# CD99 antigen-like protein 2 (Cd99l2) in Rattus norvegicus [Q8R1R5]

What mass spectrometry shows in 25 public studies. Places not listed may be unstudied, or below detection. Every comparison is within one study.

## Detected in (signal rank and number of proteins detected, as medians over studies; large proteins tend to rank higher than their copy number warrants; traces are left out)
• dorsal striatum; no. 31 of 66 (1 study)
• amygdala; no. 53 of 76 (1 study)
• brain; no. 1200 of 3400 (4 studies, 970 to 2400)
• hippocampus; no. 2100 of 5600 (5 studies, 1500 to 3000)
• neocortex; no. 1600 of 3300 (1 study)
• nucleus accumbens; no. 2300 of 5900 (2 studies, 1700 to 2900)
• spinal cord; no. 2300 of 4900 (3 studies, 910 to 2500)
• cortical neurons; no. 2500 of 4700 (1 study)
• glomerulus; no. 2900 of 6200 (1 study)
• submandibular gland; no. 2700 of 4700 (1 study)
• medial amygdala; no. 2700 of 4500 (1 study)
• neurointermediate lobe of pituitary; no. 3500 of 7400 (2 studies, 2700 to 4200)
• heart; no. 3700 of 6700 (1 study)
• kidney tubules; no. 4000 of 5900 (1 study)
• frontal cortex; no. 4400 of 6700 (1 study)
• INS-1E cells; no. 6500 of 10000 (1 study)

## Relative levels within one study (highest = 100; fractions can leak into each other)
• brain 100, kidney 11, testis 10, lung 10, down to spleen 5

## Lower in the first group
• spinal cord of adult Sprague-Dawley rats; cryoapplication spinal cord injury site vs intact (15 h): 1.6-fold (n=2)

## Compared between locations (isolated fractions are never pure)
• Rattus norvegicus; liver vs brain: 9.7-fold lower (n=8, technical repeats)